**PE P-16:0_18:1**

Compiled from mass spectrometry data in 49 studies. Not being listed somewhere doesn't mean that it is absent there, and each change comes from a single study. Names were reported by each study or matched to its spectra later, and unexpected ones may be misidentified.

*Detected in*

- blood plasma (Homo sapiens)	6 studies
- blood plasma (Mus musculus)	5 studies
- liver (Mus musculus)	4 studies
- blood serum (Homo sapiens)	2 studies
- brain (Mus musculus)	2 studies
- ear skin (Mus musculus)	2 studies
- feces (Mus musculus)	2 studies
- bone marrow-derived macrophages (Mus musculus)	2 studies
- right ventricle (Ovis aries)	2 studies
- blood plasma (Canis lupus familiaris)	1 study
- skeletal muscle (Danio rerio)	1 study
- dried blood spots (Homo sapiens)	1 study
- dedifferentiated liposarcoma cells (Homo sapiens)	1 study
- superior frontal grey matter (Homo sapiens)	1 study
- superior frontal white matter (Homo sapiens)	1 study
- superior parietal grey matter (Homo sapiens)	1 study
- superior parietal white matter (Homo sapiens)	1 study
- A375 cells (Homo sapiens)	1 study
- hippocampus (Homo sapiens)	1 study
- umbilical cord blood plasma (Homo sapiens)	1 study
- HCT116 spheroids (Homo sapiens)	1 study
- HT-29 spheroids (Homo sapiens)	1 study
- aortic valve (Homo sapiens)	1 study
- U2OS cells (Homo sapiens)	1 study
- MCF-7 cells (Homo sapiens)	1 study
- T-47D cells (Homo sapiens)	1 study
- A549 cells (Homo sapiens)	1 study
- MIA PaCa-2 cells (Homo sapiens)	1 study
- Hep3B cells (Homo sapiens)	1 study
- dorsolateral prefrontal cortex (Homo sapiens)	1 study
- HT-1080 cells (Homo sapiens)	1 study
- C2C12 cells (Mus musculus)	1 study
- adrenal gland (Mus musculus)	1 study
- brown adipose tissue (Mus musculus)	1 study
- eye (Mus musculus)	1 study
- kidney (Mus musculus)	1 study
- skeletal muscle (Mus musculus)	1 study
- small intestine (Mus musculus)	1 study
- testis (Mus musculus)	1 study
- white adipose tissue (Mus musculus)	1 study
- cecal contents (Mus musculus)	1 study
- cecal contents (Mus musculus with Clostridioides difficile)	1 study
- heart (Mus musculus)	1 study
- embryonic fibroblasts (Mus musculus)	1 study
- inguinal adipose tissue (Mus musculus)	1 study
- perigonadal adipose tissue (Mus musculus)	1 study
- lung (Mus musculus)	1 study
- heart ventricle (Mus musculus)	1 study
- pancreatic tumor cancer cells (Mus musculus)	1 study
- spleen (Myotis lucifugus)	1 study
- spleen (Myotis lucifugus with Pseudogymnoascus destructans)	1 study
- white adipose tissue (Myotis lucifugus)	1 study

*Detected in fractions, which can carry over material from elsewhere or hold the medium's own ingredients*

- skeletal muscle, mitochondria (Homo sapiens)	1 study
- heart, mitochondria (Mus musculus)	1 study
- kidney cortex, mitochondria (Rattus norvegicus)	1 study

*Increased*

- adipose tissue of wild-caught male Mozambique tilapia from Loskop Dam | pansteatitis vs healthy, in males | 10x (n=9)
- serum of adult people | Crohn disease vs non-IBD controls | 1.7x (n=20)
- bone marrow-derived macrophages from male C57BL/6J mice | TLR2 ligand (48 h) vs untreated | 2.8x (n=4)
- bone marrow-derived macrophages from male C57BL/6J mice | TLR7 ligand (48 h) vs untreated | 5.5x (n=4)
- bone marrow-derived macrophages from male C57BL/6J mice | TLR9 ligand (48 h) vs untreated | 5.4x (n=4)
- bone marrow-derived macrophages differentiated in culture from C57BL/6J mice | TLR2 ligand (24 h) vs untreated | 1.5x (n=4)
- bone marrow-derived macrophages differentiated in culture from C57BL/6J mice | TLR7 ligand (24 h) vs untreated | 1.8x (n=4)
- bone marrow-derived macrophages differentiated in culture from C57BL/6J mice | TLR9 ligand (24 h) vs untreated | 1.6x (n=4)
- bone marrow-derived macrophages differentiated in culture from C57BL/6J mice | TLR2 ligand (48 h) vs untreated | 3.4x (n=4); this study has 2 more such comparisons
- bone marrow-derived macrophages from C57BL/6J mice | TLR2 ligand (48 h) vs untreated, wild type | 3x (n=4)
- bone marrow-derived macrophages from C57BL/6J mice | TLR4 ligand (48 h) vs untreated, wild type | 1.5x (n=4)
- bone marrow-derived macrophages from C57BL/6J mice | TLR2 ligand (48 h) vs untreated, TRIF knockout | 2.7x (n=4)
- bone marrow-derived macrophages from C57BL/6J mice | TLR3 ligand (48 h) vs untreated, TRIF knockout | 2x (n=4)
- bone marrow-derived macrophages from C57BL/6J mice | TLR4 ligand (48 h) vs untreated, TRIF knockout | 2.8x (n=3)
- bone marrow-derived macrophages from C57BL/6J mice | TLR2 ligand (48 h) vs untreated | 2.7x (n=4)
- bone marrow-derived macrophages from C57BL/6J mice | TLR4 ligand (48 h) vs untreated | 1.6x (n=4)
- bone marrow-derived macrophages from C57BL/6J mice | TLR7 ligand (48 h) vs untreated | 3.4x (n=4)
- bone marrow-derived macrophages from C57BL/6J mice | TLR9 ligand (48 h) vs untreated | 3.1x (n=4)
- bone marrow-derived macrophages from C57BL/6J mice, wild-type | TLR4 ligand vs untreated | 2.7x (n=4)
- bone marrow-derived macrophages from C57BL/6J mice, IFNAR knockout | TLR4 ligand vs untreated, in IFNAR knockout cells | 2.5x (n=4)
- bone marrow-derived macrophages from mice | LPS plus IFNγ vs untreated | 1.5x (n=4)
- cecal content of cefoperazone-treated adult C57BL/6 mice | 30 h after C. difficile challenge vs before challenge | 1.9x (n=7)
- ventricles of 26-week-old female mice | dilated cardiomyopathy vs non-transgenic, both on standard chow | 2.9x (n=8)
- ventricles of 26-week-old female mice | alkylglycerol diet vs standard chow, in dilated cardiomyopathy | 3x (n=7)
- ventricles of 26-week-old female mice | alkylglycerol diet vs standard chow, in non-transgenic mice | 2.1x (n=11)
- ventricles of 26-week-old male mice | dilated cardiomyopathy vs non-transgenic, both on standard chow | 2.6x (n=7); this study has 2 more such comparisons
- liver of 8-10 week old male C57BL/6J mice | Fads2 knockout vs wild type | 2.2x (n=3)
- liver of adult male mice | acute 1% CCl4 vs olive oil control | 1.5x (n=6)
- liver of adult male mice | acute 5% CCl4 vs olive oil control | 1.6x (n=6)
- human MCF-7 breast cancer cells | palbociclib (200 nM, 7 days) vs DMSO | 1.5x (n=4)

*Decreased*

- EDTA blood plasma of 10-month-old male db/db mice vs EDTA blood plasma of 10-month-old male db/m mice | db/db diabetic vs db/m control, both at night (ZT17) | 1.8x (n=3)
- EDTA blood plasma of 10-month-old male db/m mice | night (ZT17) vs day (ZT5) in db/m mice | 1.6x (n=3)
- blood plasma of adult male FVB/NJ mice | streptozotocin-induced diabetes (16 weeks) vs non-diabetic vehicle | 1.9x (n=6)
- bone marrow-derived macrophages differentiated in culture from C57BL/6J mice | TLR3 ligand (48 h) vs untreated | 1.7x (n=4)
- bone marrow-derived macrophages from C57BL/6J mice | TLR3 ligand (48 h) vs untreated, wild type | 1.6x (n=3)
- bone marrow-derived macrophages from C57BL/6J mice, wild-type | TLR3 ligand vs untreated | 1.5x (n=4)
- ear skin of mice at 10 weeks of age | Spade vs wild type at 10 weeks | 1.6x (n=3)
- human MCF-7 breast cancer cells | giredestrant (14 days) vs DMSO | 1.8x (n=4)
- right ventricle heart tissue of near-term fetal and newborn sheep | newborn (day of birth) vs near-term fetus (gestational day 142) | 1.7x (n=7)